== Phosphatidylcholine species in ARPE-19 retinal pigment epithelial cells 72 hours after HCMV infection ==

ARPE-19 retinal pigment epithelial cells, grown subconfluent in 10% fetal bovine serum, were infected with human cytomegalovirus (HCMV) strain TB40/E at a multiplicity of 3 and harvested at 72 hours post-infection. Retinal epithelium is a site of HCMV infection that can cause retinitis, and ARPE-19 cells are a model for lytic replication. The lipids measured are host phosphatidylcholines (PCs), named by total tail carbons and double bonds.

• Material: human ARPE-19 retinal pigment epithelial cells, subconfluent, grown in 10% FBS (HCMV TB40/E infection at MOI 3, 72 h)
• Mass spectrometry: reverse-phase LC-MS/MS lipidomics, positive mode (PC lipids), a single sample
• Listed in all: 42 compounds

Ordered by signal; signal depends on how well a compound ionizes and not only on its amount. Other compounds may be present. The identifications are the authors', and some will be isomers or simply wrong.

1. PC 34:1
2. PC 32:1
3. PC 36:1
4. PC 36:2
5. PC 34:2
6. PC 32:0
7. PC 30:0
8. PC 36:4
9. PC 36:3
10. PC 38:5
11. PC 38:6
12. PC 38:4
13. PC 34:0
14. PC 32:2
15. PC 38:3
16. PC 36:5
17. PC 40:7
18. PC 40:5
19. PC 34:3
20. PC 40:4
21. PC 38:1
22. PC 34:4
23. PC 42:6
24. PC 40:3
25. PC 40:2
26. PC 42:5
27. PC 42:4
28. PC 42:2
29. PC 44:6
30. PC 42:1
31. PC 42:3
32. PC 44:5
33. PC 44:2
34. PC 44:1
35. PC 28:1
36. PC 46:5
37. PC 46:4
38. PC 48:6
39. PC 48:5
40. PC 46:3
41. PC 46:2
42. PC 48:4

PC 34:1 dominates the signal, with PC 32:1, PC 36:1 and PC 36:2 next. Species with 44 or more tail carbons are detected only at trace levels.